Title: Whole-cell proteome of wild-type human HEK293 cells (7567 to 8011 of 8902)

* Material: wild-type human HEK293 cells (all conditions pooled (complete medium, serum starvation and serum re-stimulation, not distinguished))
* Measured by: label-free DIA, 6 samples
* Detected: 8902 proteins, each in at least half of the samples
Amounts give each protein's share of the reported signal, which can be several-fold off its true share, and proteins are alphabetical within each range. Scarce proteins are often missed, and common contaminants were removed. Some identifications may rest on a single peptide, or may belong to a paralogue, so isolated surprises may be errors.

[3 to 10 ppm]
A1CF (APOBEC1 complementation factor) [Q9NQ94]; AASDH (Beta-alanine-activating enzyme) [Q4L235]; ABCG2 (Broad substrate specificity ATP-binding cassette transporter ABCG2) [Q9UNQ0]; ABHD4 ((Lyso)-N-acylphosphatidylethanolamine lipase) [Q8TB40]; ABTB1 (Ankyrin repeat and BTB/POZ domain-containing protein 1) [Q969K4]; ACE (Angiotensin-converting enzyme) [P12821]; ADAP1 (Arf-GAP with dual PH domain-containing protein 1) [O75689]; ADAT2 (tRNA-specific adenosine deaminase 2) [Q7Z6V5]; ADCK1 (AarF domain-containing protein kinase 1) [Q86TW2]; ADGRA3 (Adhesion G protein-coupled receptor A3) [Q8IWK6]; AKAP5 (A-kinase anchor protein 5) [P24588]; AKIRIN2 (Akirin-2) [Q53H80]; ALKBH7 (Alpha-ketoglutarate-dependent dioxygenase alkB homolog 7, mitochondrial) [Q9BT30]; ALPL (Alkaline phosphatase, tissue-nonspecific isozyme) [P05186]; AMPH (Amphiphysin) [P49418]; ANKRD10 (Ankyrin repeat domain-containing protein 10) [Q9NXR5]; ANKRD13C (Ankyrin repeat domain-containing protein 13C) [Q8N6S4]; ANKRD49 (Ankyrin repeat domain-containing protein 49) [Q8WVL7].
ANKRD50 (Ankyrin repeat domain-containing protein 50) [Q9ULJ7]; AP1G2 (AP-1 complex subunit gamma-like 2) [O75843]; AP4S1 (AP-4 complex subunit sigma-1) [Q9Y587]; AP5B1 (AP-5 complex subunit beta-1) [Q2VPB7]; APBA3 (Amyloid-beta A4 precursor protein-binding family A member 3) [O96018]; ARF1 (ADP-ribosylation factor 1) [P84077]; ARHGAP11A (Rho GTPase-activating protein 11A) [Q6P4F7]; ARHGAP22 (Rho GTPase-activating protein 22) [Q7Z5H3]; ARHGAP26 (Rho GTPase-activating protein 26) [Q9UNA1]; ARHGAP39 (Rho GTPase-activating protein 39) [Q9C0H5]; ARHGAP42 (Rho GTPase-activating protein 42) [A6NI28]; ARL17A (ADP-ribosylation factor-like protein 17) [Q8IVW1]; ARL5A (ADP-ribosylation factor-like protein 5A) [Q9Y689]; ASB7 (Ankyrin repeat and SOCS box protein 7) [Q9H672]; ATP1B2 (Sodium/potassium-transporting ATPase subunit beta-2) [P14415]; ATPSCKMT (ATP synthase subunit C lysine N-methyltransferase) [Q6P4H8]; ATXN1 (Ataxin-1) [P54253]; BLOC1S6 (Biogenesis of lysosome-related organelles complex 1 subunit 6) [Q9UL45].
BMAL1 (Basic helix-loop-helix ARNT-like protein 1) [O00327]; BRSK2 (Serine/threonine-protein kinase BRSK2) [Q8IWQ3]; BTBD9 (BTB/POZ domain-containing protein 9) [Q96Q07]; C19orf12 (Protein C19orf12) [Q9NSK7]; C1orf226 (Uncharacterized protein C1orf226) [A1L170]; C1QL4 (Complement C1q-like protein 4) [Q86Z23]; C2CD2L (Phospholipid transfer protein C2CD2L) [O14523]; CAB39L (Calcium-binding protein 39-like) [Q9H9S4]; CADM2 (Cell adhesion molecule 2) [Q8N3J6]; CAMK1D (Calcium/calmodulin-dependent protein kinase type 1D) [Q8IU85]; CAMKK2 (Calcium/calmodulin-dependent protein kinase kinase 2) [Q96RR4]; CAMKV (CaM kinase-like vesicle-associated protein) [Q8NCB2]; CAPG (Macrophage-capping protein) [P40121]; CARD8 (Caspase recruitment domain-containing protein 8) [Q9Y2G2]; CARMIL2 (Capping protein, Arp2/3 and myosin-I linker protein 2) [Q6F5E8]; CBY1 (Protein chibby homolog 1) [Q9Y3M2]; CCDC88C (Protein Daple) [Q9P219]; CCNDBP1 (Cyclin-D1-binding protein 1) [O95273].
CCNL1 (Cyclin-L1) [Q9UK58]; CCNQ (Cyclin-Q) [Q8N1B3]; CCSAP (Centriole, cilia and spindle-associated protein) [Q6IQ19]; CD302 (CD302 antigen) [Q8IX05]; CDK19 (Cyclin-dependent kinase 19) [Q9BWU1]; CDS2 (Phosphatidate cytidylyltransferase 2) [O95674]; CDX2 (Homeobox protein CDX-2) [Q99626]; CELSR1 (Cadherin EGF LAG seven-pass G-type receptor 1) [Q9NYQ6]; CENPM (Centromere protein M) [Q9NSP4]; CENPW (Centromere protein W) [Q5EE01]; CEP104 (Centrosomal protein of 104 kDa) [O60308]; CEP152 (Centrosomal protein of 152 kDa) [O94986]; CEP41 (Centrosomal protein of 41 kDa) [Q9BYV8]; CEP57 (Centrosomal protein of 57 kDa) [Q86XR8]; CEP95 (Centrosomal protein of 95 kDa) [Q96GE4]; CHCHD5 (Coiled-coil-helix-coiled-coil-helix domain-containing protein 5) [Q9BSY4]; CHD9 (Chromodomain-helicase-DNA-binding protein 9) [Q3L8U1]; CHMP4C (Charged multivesicular body protein 4c) [Q96CF2].
CHRNA5 (Neuronal acetylcholine receptor subunit alpha-5) [P30532]; CHST12 (Carbohydrate sulfotransferase 12) [Q9NRB3]; CIB1 (Calcium and integrin-binding protein 1) [Q99828]; CILK1 (Serine/threonine-protein kinase ICK) [Q9UPZ9]; CLCN4 (H(+)/Cl(-) exchange transporter 4) [P51793]; CLEC3B (Tetranectin) [P05452]; CMC4 (Cx9C motif-containing protein 4) [P56277]; CNOT11 (CCR4-NOT transcription complex subunit 11) [Q9UKZ1]; COPS9 (COP9 signalosome complex subunit 9) [Q8WXC6]; CRLS1 (Cardiolipin synthase (CMP-forming)) [Q9UJA2]; CROCC (Rootletin) [Q5TZA2]; CRYBG1 (Beta/gamma crystallin domain-containing protein 1) [Q9Y4K1]; CTC1 (CST complex subunit CTC1) [Q2NKJ3]; CTIF (CBP80/20-dependent translation initiation factor) [O43310]; CTNNBIP1 (Beta-catenin-interacting protein 1) [Q9NSA3]; DBF4 (Protein DBF4 homolog A) [Q9UBU7]; DCAF12 (DDB1- and CUL4-associated factor 12) [Q5T6F0]; DCTN6 (Dynactin subunit 6) [O00399].
DEDD (Death effector domain-containing protein) [O75618]; DFFB (DNA fragmentation factor subunit beta) [O76075]; DHRS11 (Dehydrogenase/reductase SDR family member 11) [Q6UWP2]; DMTN (Dematin) [Q08495]; DNAJC14 (DnaJ homolog subfamily C member 14) [Q6Y2X3]; DOP1A (Protein DOP1A) [Q5JWR5]; DPH3 (Diphthamide biosynthesis protein 3) [Q96FX2]; DSTYK (Dual serine/threonine and tyrosine protein kinase) [Q6XUX3]; DTNB (Dystrobrevin beta) [O60941]; DUS1L (tRNA-dihydrouridine(16/17) synthase [NAD(P)(+)]-like) [Q6P1R4]; DUSP19 (Dual specificity protein phosphatase 19) [Q8WTR2]; DUSP22 (Dual specificity protein phosphatase 22) [Q9NRW4]; DYNLT3 (Dynein light chain Tctex-type 3) [P51808]; ECM1 (Extracellular matrix protein 1) [Q16610]; EIF2AK1 (Eukaryotic translation initiation factor 2-alpha kinase 1) [Q9BQI3]; EIF5A2 (Eukaryotic translation initiation factor 5A-2) [Q9GZV4]; ELL2 (RNA polymerase II elongation factor ELL2) [O00472]; EMILIN2 (EMILIN-2) [Q9BXX0].
EN2 (Homeobox protein engrailed-2) [P19622]; ENOSF1 (Mitochondrial enolase superfamily member 1) [Q7L5Y1]; EPDR1 (Mammalian ependymin-related protein 1) [Q9UM22]; EPHB1 (Ephrin type-B receptor 1) [P54762]; ERF (ETS domain-containing transcription factor ERF) [P50548]; ERICH1 (Glutamate-rich protein 1) [Q86X53]; ERRFI1 (ERBB receptor feedback inhibitor 1) [Q9UJM3]; ESAM (Endothelial cell-selective adhesion molecule) [Q96AP7]; EVI5 (Ecotropic viral integration site 5 protein homolog) [O60447]; FAAP24 (Fanconi anemia core complex-associated protein 24) [Q9BTP7]; FADS3 (Fatty acid desaturase 3) [Q9Y5Q0]; FAM199X (Protein FAM199X) [Q6PEV8]; FAM210B (Protein FAM210B, mitochondrial) [Q96KR6]; FAM8A1 (Protein FAM8A1) [Q9UBU6]; FAM98C (Protein FAM98C) [Q17RN3]; FANCA (Fanconi anemia group A protein) [O15360]; FANCM (Fanconi anemia group M protein) [Q8IYD8]; FASTKD1 (FAST kinase domain-containing protein 1, mitochondrial) [Q53R41].
FBXL15 (F-box/LRR-repeat protein 15) [Q9H469]; FBXL2 (F-box/LRR-repeat protein 2) [Q9UKC9]; FBXO21 (F-box only protein 21) [O94952]; FBXO44 (F-box only protein 44) [Q9H4M3]; FGF2 (Fibroblast growth factor 2) [P09038]; FGFR4 (Fibroblast growth factor receptor 4) [P22455]; FIG4 (Polyphosphoinositide phosphatase) [Q92562]; FIGNL1 (Fidgetin-like protein 1) [Q6PIW4]; FOXM1 (Forkhead box protein M1) [Q08050]; FPGS (Folylpolyglutamate synthase, mitochondrial) [Q05932]; FZD8 (Frizzled-8) [Q9H461]; GALNT16 (Polypeptide N-acetylgalactosaminyltransferase 16) [Q8N428]; GALNT4 (Polypeptide N-acetylgalactosaminyltransferase 4) [Q8N4A0]; GAREM1 (GRB2-associated and regulator of MAPK protein 1) [Q9H706]; GFER (FAD-linked sulfhydryl oxidase ALR) [P55789]; GFOD2 (Glucose-fructose oxidoreductase domain-containing protein 2) [Q3B7J2]; GFRA1 (GDNF family receptor alpha-1) [P56159]; GHR (Growth hormone receptor) [P10912].
GLIPR2 (Golgi-associated plant pathogenesis-related protein 1) [Q9H4G4]; GMCL2 (Germ cell-less protein-like 2) [Q8NEA9]; GMPR (GMP reductase 1) [P36959]; GPATCH2 (G patch domain-containing protein 2) [Q9NW75]; GPBP1 (Vasculin) [Q86WP2]; GPR50 (Melatonin-related receptor) [Q13585]; GPSM2 (G-protein-signaling modulator 2) [P81274]; GRAMD2B (GRAM domain-containing protein 2B) [Q96HH9]; GREB1L (GREB1-like protein) [Q9C091]; GTF2IRD1 (General transcription factor II-I repeat domain-containing protein 1) [Q9UHL9]; HABP2 (Factor VII-activating protease) [Q14520]; HASPIN (Serine/threonine-protein kinase haspin) [Q8TF76]; HEATR5A (HEAT repeat-containing protein 5A) [Q86XA9]; HERPUD1 (Homocysteine-responsive endoplasmic reticulum-resident ubiquitin-like domain member 1 protein) [Q15011]; HERPUD2 (Homocysteine-responsive endoplasmic reticulum-resident ubiquitin-like domain member 2 protein) [Q9BSE4]; HLA-DPA1 (HLA class II histocompatibility antigen, DP alpha 1 chain) [P20036]; HLA-F (HLA class I histocompatibility antigen, alpha chain F) [P30511]; HNF1A (Hepatocyte nuclear factor 1-alpha) [P20823].
HYI (Putative hydroxypyruvate isomerase) [Q5T013]; IFFO1 (Non-homologous end joining factor IFFO1) [Q0D2I5]; IFIT1 (Antiviral innate immune response effector IFIT1) [P09914]; IFT122 (Intraflagellar transport protein 122 homolog) [Q9HBG6]; IFT140 (Intraflagellar transport protein 140 homolog) [Q96RY7]; IKZF3 (Zinc finger protein Aiolos) [Q9UKT9]; IL17RB (Interleukin-17 receptor B) [Q9NRM6]; INO80B (INO80 complex subunit B) [Q9C086]; INPP5F (Phosphatidylinositide phosphatase SAC2) [Q9Y2H2]; IQSEC2 (IQ motif and SEC7 domain-containing protein 2) [Q5JU85]; ITGA8 (Integrin alpha-8) [P53708]; JADE2 (E3 ubiquitin-protein ligase Jade-2) [Q9NQC1]; JCHAIN (Immunoglobulin J chain) [P01591]; JMJD4 (2-oxoglutarate and iron-dependent oxygenase JMJD4) [Q9H9V9]; KBTBD2 (Kelch repeat and BTB domain-containing protein 2) [Q8IY47]; KBTBD4 (Kelch repeat and BTB domain-containing protein 4) [Q9NVX7]; KBTBD7 (Kelch repeat and BTB domain-containing protein 7) [Q8WVZ9]; KCMF1 (E3 ubiquitin-protein ligase KCMF1) [Q9P0J7].
KCNAB2 (Voltage-gated potassium channel subunit beta-2) [Q13303]; KCNK5 (Potassium channel subfamily K member 5) [O95279]; KCTD1 (BTB/POZ domain-containing protein KCTD1) [Q719H9]; KCTD17 (BTB/POZ domain-containing protein KCTD17) [Q8N5Z5]; KDM4B (Lysine-specific demethylase 4B) [O94953]; KHNYN (Protein KHNYN) [O15037]; KIAA0753 (Protein moonraker) [Q2KHM9]; KLF16 (Krueppel-like factor 16) [Q9BXK1]; KLF3 (Krueppel-like factor 3) [P57682]; KLF4 (Krueppel-like factor 4) [O43474]; KLHDC3 (Kelch domain-containing protein 3) [Q9BQ90]; LDLR (Low-density lipoprotein receptor) [P01130]; LIN37 (Protein lin-37 homolog) [Q96GY3]; LIN7B (Protein lin-7 homolog B) [Q9HAP6]; LIN9 (Protein lin-9 homolog) [Q5TKA1]; LIPT2 (Octanoyl-[acyl-carrier-protein]:protein N-octanoyltransferase LIPT2, mitochondrial) [A6NK58]; LNX2 (Ligand of Numb protein X 2) [Q8N448]; LPCAT4 (Lysophospholipid acyltransferase LPCAT4) [Q643R3].
LRRC14 (Leucine-rich repeat-containing protein 14) [Q15048]; LYRM1 (LYR motif-containing protein 1) [O43325]; MAFF (Transcription factor MafF) [Q9ULX9]; MAOB (Amine oxidase [flavin-containing] B) [P27338]; MAPDA (N6-Methyl-AMP deaminase) [Q6DHV7]; MARCHF7 (E3 ubiquitin-protein ligase MARCHF7) [Q9H992]; MARK4 (MAP/microtubule affinity-regulating kinase 4) [Q96L34]; MAST2 (Microtubule-associated serine/threonine-protein kinase 2) [Q6P0Q8]; MDFIC (MyoD family inhibitor domain-containing protein) [Q9P1T7]; MEGF8 (Multiple epidermal growth factor-like domains protein 8) [Q7Z7M0]; MEGF9 (Multiple epidermal growth factor-like domains protein 9) [Q9H1U4]; MEIOC (Meiosis-specific coiled-coil domain-containing protein MEIOC) [A2RUB1]; MEIS1 (Homeobox protein Meis1) [O00470]; METTL18 (Histidine protein methyltransferase 1 homolog) [O95568]; METTL21A (Protein N-lysine methyltransferase METTL21A) [Q8WXB1]; MICAL2 ([F-actin]-monooxygenase MICAL2) [O94851]; MIF4GD (MIF4G domain-containing protein) [A9UHW6]; MINK1 (Misshapen-like kinase 1) [Q8N4C8].
MISP3 (Uncharacterized protein MISP3) [Q96FF7]; MPND (MPN domain-containing protein) [Q8N594]; MPPED2 (Metallophosphoesterase MPPED2) [Q15777]; MPV17 (Mitochondrial inner membrane protein Mpv17) [P39210]; MR1 (Major histocompatibility complex class I-related protein 1) [Q95460]; MRM1 (rRNA methyltransferase 1, mitochondrial) [Q6IN84]; MRM2 (rRNA methyltransferase 2, mitochondrial) [Q9UI43]; MRPS14 (Small ribosomal subunit protein uS14m) [O60783]; MSANTD4 (Myb/SANT-like DNA-binding domain-containing protein 4) [Q8NCY6]; MTERF1 (Transcription termination factor 1, mitochondrial) [Q99551]; MTFMT (Methionyl-tRNA formyltransferase, mitochondrial) [Q96DP5]; MTRF1 (Peptide chain release factor 1, mitochondrial) [O75570]; MTRF1L (Peptide chain release factor 1-like, mitochondrial) [Q9UGC7]; MUL1 (Mitochondrial ubiquitin ligase activator of NFKB 1) [Q969V5]; MYADM (Myeloid-associated differentiation marker) [Q96S97]; N4BP2L2 (NEDD4-binding protein 2-like 2) [Q92802]; NAAA (N-acylethanolamine-hydrolyzing acid amidase) [Q02083]; NAALAD2 (N-acetylated-alpha-linked acidic dipeptidase 2) [Q9Y3Q0].
NAGA (Alpha-N-acetylgalactosaminidase) [P17050]; NAPB (Beta-soluble NSF attachment protein) [Q9H115]; NAPEPLD (N-acyl-phosphatidylethanolamine-hydrolyzing phospholipase D) [Q6IQ20]; NCOA3 (Nuclear receptor coactivator 3) [Q9Y6Q9]; NCOA7 (Nuclear receptor coactivator 7) [Q8NI08]; NCOR2 (Nuclear receptor corepressor 2) [Q9Y618]; NDUFA1 (NADH dehydrogenase [ubiquinone] 1 alpha subcomplex subunit 1) [O15239]; NDUFAF8 (NADH dehydrogenase [ubiquinone] 1 alpha subcomplex assembly factor 8) [A1L188]; NDUFC1 (NADH dehydrogenase [ubiquinone] 1 subunit C1, mitochondrial) [O43677]; NFATC4 (Nuclear factor of activated T-cells, cytoplasmic 4) [Q14934]; NFE2L1 (Endoplasmic reticulum membrane sensor NFE2L1) [Q14494]; NFIL3 (Nuclear factor interleukin-3-regulated protein) [Q16649]; NFIX (Nuclear factor 1 X-type) [Q14938]; NFKBIE (NF-kappa-B inhibitor epsilon) [O00221]; NID2 (Nidogen-2) [Q14112]; NIPSNAP3A (Protein NipSnap homolog 3A) [Q9UFN0]; NKX2-4 (Homeobox protein Nkx-2.4) [Q9H2Z4]; NMU (Neuromedin-U) [P48645].
NOMO1 (BOS complex subunit NOMO1) [Q15155]; NQO1 (NAD(P)H dehydrogenase [quinone] 1) [P15559]; NR1H2 (Oxysterols receptor LXR-beta) [P55055]; NR2C1 (Nuclear receptor subfamily 2 group C member 1) [P13056]; NR2F1 (COUP transcription factor 1) [P10589]; NTAN1 (Protein N-terminal asparagine amidohydrolase) [Q96AB6]; OMA1 (Metalloendopeptidase OMA1, mitochondrial) [Q96E52]; OSCP1 (Protein OSCP1) [Q8WVF1]; OTUD3 (OTU domain-containing protein 3) [Q5T2D3]; PACS2 (Phosphofurin acidic cluster sorting protein 2) [Q86VP3]; PALM3 (Paralemmin-3) [A6NDB9]; PAN3 (PAN2-PAN3 deadenylation complex subunit PAN3) [Q58A45]; PANK1 (Pantothenate kinase 1) [Q8TE04]; PARP12 (Protein mono-ADP-ribosyltransferase PARP12) [Q9H0J9]; PBX3 (Pre-B-cell leukemia transcription factor 3) [P40426]; PDE3B (cGMP-inhibited 3',5'-cyclic phosphodiesterase 3B) [Q13370]; PDIK1L (Serine/threonine-protein kinase PDIK1L) [Q8N165]; PEDS1 (Plasmanylethanolamine desaturase 1) [A5PLL7].
PEX16 (Peroxisomal membrane protein PEX16) [Q9Y5Y5]; PHKA2 (Phosphorylase b kinase regulatory subunit alpha, liver isoform) [P46019]; PHYHD1 (Phytanoyl-CoA dioxygenase domain-containing protein 1) [Q5SRE7]; PIGA (Phosphatidylinositol N-acetylglucosaminyltransferase subunit A) [P37287]; PIGL (N-acetylglucosaminyl-phosphatidylinositol de-N-acetylase) [Q9Y2B2]; PITX2 (Pituitary homeobox 2) [Q99697]; PJA1 (E3 ubiquitin-protein ligase Praja-1) [Q8NG27]; PJA2 (E3 ubiquitin-protein ligase Praja-2) [O43164]; PLAGL2 (Zinc finger protein PLAGL2) [Q9UPG8]; PLCD1 (1-phosphatidylinositol 4,5-bisphosphate phosphodiesterase delta-1) [P51178]; PLPP1 (Phospholipid phosphatase 1) [O14494]; PMS2P1 (Putative postmeiotic segregation increased 2-like protein 1) [A4D2B8]; POGK (Pogo transposable element with KRAB domain) [Q9P215]; POSTN (Periostin) [Q15063]; PPFIA3 (Liprin-alpha-3) [O75145]; PPP1R13B (Apoptosis-stimulating of p53 protein 1) [Q96KQ4]; PPP1R21 (Protein phosphatase 1 regulatory subunit 21) [Q6ZMI0]; PPP2R3A (Serine/threonine-protein phosphatase 2A regulatory subunit B'' subunit alpha) [Q06190].
PRXL2C (Peroxiredoxin-like 2C) [Q7RTV5]; PSEN2 (Presenilin-2) [P49810]; PSTPIP2 (Proline-serine-threonine phosphatase-interacting protein 2) [Q9H939]; PTPN14 (Tyrosine-protein phosphatase non-receptor type 14) [Q15678]; PTPN3 (Tyrosine-protein phosphatase non-receptor type 3) [P26045]; R3HCC1L (Coiled-coil domain-containing protein R3HCC1L) [Q7Z5L2]; RAB3IL1 (Guanine nucleotide exchange factor for Rab-3A) [Q8TBN0]; RAB44 (Ras-related protein Rab-44) [Q7Z6P3]; RABL2A/RABL2B (Rab-like protein 2A) [Q9UBK7]; RANGRF (Ran guanine nucleotide release factor) [Q9HD47]; RBCK1 (RanBP-type and C3HC4-type zinc finger-containing protein 1) [Q9BYM8]; RBM11 (Splicing regulator RBM11) [P57052]; RBM20 (RNA-binding protein 20) [Q5T481]; REEP3 (Receptor expression-enhancing protein 3) [Q6NUK4]; RENBP (N-acylglucosamine 2-epimerase) [P51606]; REV3L (DNA polymerase zeta catalytic subunit) [O60673]; RFTN1 (Raftlin) [Q14699]; RIMS4 (Regulating synaptic membrane exocytosis protein 4) [Q9H426].
RPS6KB2 (Ribosomal protein S6 kinase beta-2) [Q9UBS0]; RUNDC1 (RUN domain-containing protein 1) [Q96C34]; RUNX3 (Runt-related transcription factor 3) [Q13761]; RWDD2B (RWD domain-containing protein 2B) [P57060]; S100PBP (S100P-binding protein) [Q96BU1]; SAMD8 (Sphingomyelin synthase-related protein 1) [Q96LT4]; SASH1 (SAM and SH3 domain-containing protein 1) [O94885]; SCYL3 (Protein-associating with the carboxyl-terminal domain of ezrin) [Q8IZE3]; SDHC (Succinate dehydrogenase cytochrome b560 subunit, mitochondrial) [Q99643]; SECISBP2 (Selenocysteine insertion sequence-binding protein 2) [Q96T21]; SELENOS (Selenoprotein S) [Q9BQE4]; SERGEF (Secretion-regulating guanine nucleotide exchange factor) [Q9UGK8]; SGK3 (Serine/threonine-protein kinase Sgk3) [Q96BR1]; SGMS1 (Phosphatidylcholine:ceramide cholinephosphotransferase 1) [Q86VZ5]; SH3D19 (SH3 domain-containing protein 19) [Q5HYK7]; SHROOM2 (Protein Shroom2) [Q13796]; SIK2 (Serine/threonine-protein kinase SIK2) [Q9H0K1]; SIPA1L2 (Signal-induced proliferation-associated 1-like protein 2) [Q9P2F8].
SIRPA (Tyrosine-protein phosphatase non-receptor type substrate 1) [P78324]; SIRT7 (NAD-dependent protein deacetylase sirtuin-7) [Q9NRC8]; SLC25A30 (Kidney mitochondrial carrier protein 1) [Q5SVS4]; SLC25A52/SLC25A51 (Mitochondrial nicotinamide adenine dinucleotide transporter SLC25A52) [Q3SY17]; SLC2A13 (Proton myo-inositol cotransporter) [Q96QE2]; SLC35F1 (Solute carrier family 35 member F1) [Q5T1Q4]; SLC36A4 (Neutral amino acid uniporter 4) [Q6YBV0]; SLC38A7 (Sodium-coupled neutral amino acid transporter 7) [Q9NVC3]; SLC6A6 (Sodium- and chloride-dependent taurine transporter) [P31641]; SLCO4A1 (Solute carrier organic anion transporter family member 4A1) [Q96BD0]; SLFN5 (Schlafen family member 5) [Q08AF3]; SMO (Protein smoothened) [Q99835]; SNRPN (Small nuclear ribonucleoprotein-associated protein N) [P63162]; SNTA1 (Alpha-1-syntrophin) [Q13424]; SOBP (Sine oculis-binding protein homolog) [A7XYQ1]; SOX5 (Transcription factor SOX-5) [P35711]; SPATA13 (Spermatogenesis-associated protein 13) [Q96N96]; SPRED2 (Sprouty-related, EVH1 domain-containing protein 2) [Q7Z698].
SPRY2 (Protein sprouty homolog 2) [O43597]; SQOR (Sulfide:quinone oxidoreductase, mitochondrial) [Q9Y6N5]; SSBP3 (Single-stranded DNA-binding protein 3) [Q9BWW4]; ST3GAL2 (CMP-N-acetylneuraminate-beta-galactosamide-alpha-2,3-sialyltransferase 2) [Q16842]; ST3GAL4 (CMP-N-acetylneuraminate-beta-galactosamide-alpha-2,3-sialyltransferase 4) [Q11206]; STARD10 (START domain-containing protein 10) [Q9Y365]; STIL (SCL-interrupting locus protein) [Q15468]; STK11 (Serine/threonine-protein kinase STK11) [Q15831]; SYK (Tyrosine-protein kinase SYK) [P43405]; SYTL5 (Synaptotagmin-like protein 5) [Q8TDW5]; SZRD1 (SUZ RNA-binding domain-containing) [Q7Z422]; TANK (TRAF family member-associated NF-kappa-B activator) [Q92844]; TASP1 (Threonine aspartase 1) [Q9H6P5]; TATDN3 (Deoxyribonuclease TATDN3) [Q17R31]; TBCK (TBC domain-containing protein kinase-like protein) [Q8TEA7]; TCAF2 (TRPM8 channel-associated factor 2) [A6NFQ2]; TCEAL1 (Transcription elongation factor A protein-like 1) [Q15170]; TCF4 (Transcription factor 4) [P15884].
TDRD15 (Tudor domain-containing protein 15) [B5MCY1]; TEAD3 (Transcriptional enhancer factor TEF-5) [Q99594]; TECPR1 (Tectonin beta-propeller repeat-containing protein 1) [Q7Z6L1]; TEDC1 (Tubulin epsilon and delta complex protein 1) [Q86SX3]; TEPSIN (AP-4 complex accessory subunit Tepsin) [Q96N21]; TFAP4 (Transcription factor AP-4) [Q01664]; TIAM1 (Rho guanine nucleotide exchange factor TIAM1) [Q13009]; TIMMDC1 (Complex I assembly factor TIMMDC1, mitochondrial) [Q9NPL8]; TIMP2 (Metalloproteinase inhibitor 2) [P16035]; TLK1 (Serine/threonine-protein kinase tousled-like 1) [Q9UKI8]; TMEM120B (Transmembrane protein 120B) [A0PK00]; TMEM50B (Transmembrane protein 50B) [P56557]; TMEM98 (Transmembrane protein 98) [Q9Y2Y6]; TMEM9B (Transmembrane protein 9B) [Q9NQ34]; TNFAIP1 (BTB/POZ domain-containing adapter for CUL3-mediated RhoA degradation protein 2) [Q13829]; TNFAIP8 (Tumor necrosis factor alpha-induced protein 8) [O95379]; TNK2 (Activated CDC42 kinase 1) [Q07912]; TNRC6A (Trinucleotide repeat-containing gene 6A protein) [Q8NDV7].
TNRC6C (Trinucleotide repeat-containing gene 6C protein) [Q9HCJ0]; TP73 (Tumor protein p73) [O15350]; TPRN (Taperin) [Q4KMQ1]; TRAF3IP1 (TRAF3-interacting protein 1) [Q8TDR0]; TRAPPC6A (Trafficking protein particle complex subunit 6A) [O75865]; TRIM59 (Tripartite motif-containing protein 59) [Q8IWR1]; TRIOBP (TRIO and F-actin-binding protein) [Q9H2D6]; TRIT1 (tRNA dimethylallyltransferase) [Q9H3H1]; TRO (Trophinin) [Q12816]; TRPM7 (Transient receptor potential cation channel subfamily M member 7) [Q96QT4]; TSEN15 (tRNA-splicing endonuclease subunit Sen15) [Q8WW01]; TTC8 (Tetratricopeptide repeat protein 8) [Q8TAM2]; TTYH2 (Protein tweety homolog 2) [Q9BSA4]; TUB (Tubby protein homolog) [P50607]; TUBB3 (Tubulin beta-3 chain) [Q13509]; TUBE1 (Tubulin epsilon chain) [Q9UJT0]; TUBGCP6 (Gamma-tubulin complex component 6) [Q96RT7]; TUFT1 (Tuftelin) [Q9NNX1].
TXNIP (Thioredoxin-interacting protein) [Q9H3M7]; TXNRD3 (Thioredoxin reductase 3) [Q86VQ6]; TYW3 (tRNA wybutosine-synthesizing protein 3 homolog) [Q6IPR3]; TYW5 (tRNA wybutosine-synthesizing protein 5) [A2RUC4]; UBE2F (NEDD8-conjugating enzyme UBE2F) [Q969M7]; UBE2L6 (Ubiquitin/ISG15-conjugating enzyme E2 L6) [O14933]; UBE3D (E3 ubiquitin-protein ligase E3D) [Q7Z6J8]; UBN1 (Ubinuclein-1) [Q9NPG3]; UBOX5 (RING finger protein 37) [O94941]; UBR3 (E3 ubiquitin-protein ligase UBR3) [Q6ZT12]; UEVLD (Ubiquitin-conjugating enzyme E2 variant 3) [Q8IX04]; USP6NL (USP6 N-terminal-like protein) [Q92738]; VAMP4 (Vesicle-associated membrane protein 4) [O75379]; VASN (Vasorin) [Q6EMK4]; VAV2 (Guanine nucleotide exchange factor VAV2) [P52735]; WASHC2C (WASH complex subunit 2C) [Q9Y4E1]; WBP1L (WW domain binding protein 1-like) [Q9NX94]; WDR19 (WD repeat-containing protein 19) [Q8NEZ3].
WHR1 (Winged helix repair factor 1) [P49842]; XPA (DNA repair protein complementing XP-A cells) [P23025]; XYLB (Xylulose kinase) [O75191]; YAP1 (Transcriptional coactivator YAP1) [P46937]; YIF1A (Protein YIF1A) [O95070]; ZBTB14 (Zinc finger and BTB domain-containing protein 14) [O43829]; ZBTB24 (Zinc finger and BTB domain-containing protein 24) [O43167]; ZBTB44 (Zinc finger and BTB domain-containing protein 44) [Q8NCP5]; ZC3H6 (Zinc finger CCCH domain-containing protein 6) [P61129]; ZCCHC14 (Zinc finger CCHC domain-containing protein 14) [Q8WYQ9]; ZDBF2 (DBF4-type zinc finger-containing protein 2) [Q9HCK1]; ZDHHC6 (Palmitoyltransferase ZDHHC6) [Q9H6R6]; ZEB2 (Zinc finger E-box-binding homeobox 2) [O60315]; ZFP30 (Zinc finger protein 30 homolog) [Q9Y2G7]; ZNF121 (Zinc finger protein 121) [P58317]; ZNF235 (Zinc finger protein 235) [Q14590]; ZNF280B (Zinc finger protein 280B) [Q86YH2]; ZNF316 (Zinc finger protein 316) [A6NFI3].
ZNF335 (Zinc finger protein 335) [Q9H4Z2]; ZNF384 (Zinc finger protein 384) [Q8TF68]; ZNF460 (Zinc finger protein 460) [Q14592]; ZNF507 (Zinc finger protein 507) [Q8TCN5]; ZNF608 (Zinc finger protein 608) [Q9ULD9]; ZNF616 (Zinc finger protein 616) [Q08AN1]; ZNF618 (Zinc finger protein 618) [Q5T7W0]; ZNF623 (Zinc finger protein 623) [O75123]; ZNF771 (Zinc finger protein 771) [Q7L3S4]; ZNF776 (Zinc finger protein 776) [Q68DI1]; ZNFX1 (NFX1-type zinc finger-containing protein 1) [Q9P2E3]; ZNHIT1 (Zinc finger HIT domain-containing protein 1) [O43257]; ZSWIM9 (Uncharacterized protein ZSWIM9) [Q86XI8].